Title: Probable oxidoreductase (PA1565) in Pseudomonas aeruginosa

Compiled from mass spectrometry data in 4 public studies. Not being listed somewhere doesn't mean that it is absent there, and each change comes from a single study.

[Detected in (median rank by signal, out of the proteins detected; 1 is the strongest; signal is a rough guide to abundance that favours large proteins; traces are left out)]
• cultured cells (Pseudomonas aeruginosa with Pseudomonas phage WCHPA-P1): no. 1100 of 3400 (1 study)
• cultured cells (Pseudomonas aeruginosa with Pseudomonas phage phiKZ): no. 1900 of 2700 (1 study)
• cultured cells: no. 2300 of 4000 (2 studies, 2000 to 2700)